## yhiI Uncharacterized protein YhiI in Escherichia coli

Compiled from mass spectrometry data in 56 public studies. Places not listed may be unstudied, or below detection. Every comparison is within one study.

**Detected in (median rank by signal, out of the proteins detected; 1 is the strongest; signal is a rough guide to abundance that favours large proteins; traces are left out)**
- cultured cells (Escherichia coli with Escherichia virus T7) | rank 860 of 2700 (1 study)
- cultured cells | rank 760 of 1900 (43 studies, middle half 580 to 920)
- cultured cells (Escherichia coli with Escherichia phage hildybeyeler) | rank 1000 of 2400 (1 study)
- biofilm | rank 1100 of 2100 (2 studies, 980 to 1200)

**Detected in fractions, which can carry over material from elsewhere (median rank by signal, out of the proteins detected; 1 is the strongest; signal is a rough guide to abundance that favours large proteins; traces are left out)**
- cultured cells, Tris/Triton X-100-soluble fraction | rank 46 of 820 (1 study)
- cultured cells, outer membrane | rank 64 of 400 (1 study)
- cultured cells, membrane vesicles, gradient fraction 5 | rank 160 of 2000 (1 study)
- cultured cells, membrane vesicles, gradient fraction 4 | rank 180 of 2000 (1 study)
- cultured cells, membrane vesicles, gradient fraction 6 | rank 200 of 2000 (1 study)
- cultured cells, insoluble fraction | rank 230 of 2000 (2 studies, 140 to 330)
- cultured cells, membranes | rank 220 of 1600 (2 studies, 200 to 230)
- cultured cells, membrane vesicles, gradient fraction 3 | rank 220 of 1600 (1 study)
- cultured cells, membrane vesicles, gradient fraction 7 | rank 250 of 2000 (1 study)
- cultured cells, Tris/SDS-soluble fraction | rank 180 of 650 (1 study)
- cultured cells, membrane vesicles, gradient fraction 11 | rank 300 of 1900 (1 study)
- cultured cells, 40S particles | rank 270 of 1000 (1 study)
- cultured cells, membrane vesicles, gradient fraction 8 | rank 400 of 2000 (1 study)

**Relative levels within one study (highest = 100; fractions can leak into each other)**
- fractions of cultured cells: membrane vesicles, gradient fraction 4 100, membrane vesicles, gradient fraction 5 100, membrane vesicles, gradient fraction 6 81, membranes 74, down to membrane vesicles 39
- fractions of cultured cells: Tris/Triton X-100-soluble fraction 100, Tris/SDS-soluble fraction 20

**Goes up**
- Escherichia coli W3110 Δrha cells carrying a rhamnose-inducible expression vector, grown in LB | periplasmic hGH production (PhoA signal peptide) vs empty vector | 1.9x (n=3)
- uropathogenic Escherichia coli CFT073 cells grown in MOPS glucose minimal medium | fur ryhB double deletion vs wild type, anaerobic growth | 1.5x (n=3)
- Escherichia coli K-12 cultures grown in LB | carbon starvation (4 h in M9 salts without carbon) vs exponential growth in LB | 4.2x (n=2)
- Escherichia coli BW25113 cells grown in M9 minimal medium | glucose plus casamino acids vs glucose only, argR deletion | 1.6x (n=3)
- Escherichia coli cells grown in M9 minimal medium | glucose plus casamino acids vs glucose only, strain LY177 | 1.8x (n=3)
- Escherichia coli BLR(DE3) cells grown in Luria Bertani broth | stationary phase (22 h) vs exponential phase (3 h) | 2.6x (n=5)
- Escherichia coli K-12 MG1655 cells in late stationary phase LB culture | tsp deletion vs wild type | 1.6x (n=3)

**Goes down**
- Escherichia coli K-12 cells | editing-deficient IleRS vs wild-type IleRS, both with clpB deletion and norvaline added | 2.1x (n=4)
- Escherichia coli K-12 cells | norvaline added vs no addition, editing-deficient IleRS with clpB deletion | 1.9x (n=4)
- Escherichia coli K-12 cells | norvaline added vs no addition, editing-deficient IleRS | 1.5x (n=4)
- Escherichia coli K-12 cells growing in LB | 90 min outgrowth vs stationary phase (0 min) | 1.7x (n=2)
- Escherichia coli ATCC 25922 grown to early stationary phase in Mueller-Hinton broth | nitroxoline-resistant mutant M1 vs wild type | 2.9x (n=4)
- Escherichia coli ATCC 25922 grown to early stationary phase in Mueller-Hinton broth | nitroxoline-resistant mutant M7 vs wild type | 4.1x (n=4)
- Escherichia coli ATCC 25922 grown to early stationary phase in Mueller-Hinton broth | nitroxoline-resistant mutant M10 vs wild type | 4.9x (n=4)
- Escherichia coli K-12 MG1655 cultures | lon E240K suppressor vs rnpA49 parent, both at 30 C | 1.4x (n=2)
- Escherichia coli K-12 MG1655 cultures | lon E240K suppressor vs rnpA49 parent, both at 40 C | 1.5x (n=2)
- Escherichia coli K-12 MG1655 cultures | 5x rnpA49 amplification vs rnpA49 parent, both at 40 C | 1.3x (n=2)
- Escherichia coli K-12 MG1655 cultures in minimal medium | 0.95 mM glyphosate from start (chronic) vs vehicle control | 1.5x (n=3)
- Escherichia coli ATCC 25922 cells grown in LB to early stationary phase | corramycin (0.125x MIC) vs DMSO | 1.7x (n=4)
- engineered formatotrophic Escherichia coli K4 strains carrying the mevalonate pathway plasmid | K4M* strain vs K4e parental strain, during mevalonate production | 2.1x (n=4)
- engineered formatotrophic Escherichia coli K4 strains carrying the mevalonate pathway plasmid | evolved K4Me1 vs K4e parental strain, during mevalonate production | 1.8x (n=4)
- engineered formatotrophic Escherichia coli K4 strains | K4M* strain vs K4e parental strain | 1.5x (n=3)
- engineered formatotrophic Escherichia coli K4 strains | evolved K4Me1 vs K4e parental strain | 1.6x (n=3)

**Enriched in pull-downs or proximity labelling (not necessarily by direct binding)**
- pull-downs from Escherichia coli MG1655 lysate with immobilized DXPS-ABP 1 adducts | DXPS-ABP 1 adduct pull-down vs biotin control | 3.7x (n=3, technical repeats)

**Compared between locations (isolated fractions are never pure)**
- Escherichia coli K-12 MG1655 cells grown in LB to early stationary phase | Tris/Triton X-100-soluble fraction vs Tris-soluble fraction | quantified only in Triton-soluble (n=3)
- Escherichia coli K-12 MG1655 cells grown in LB to early stationary phase | Tris/SDS-soluble fraction vs Tris-soluble fraction | quantified only in SDS-soluble (n=3)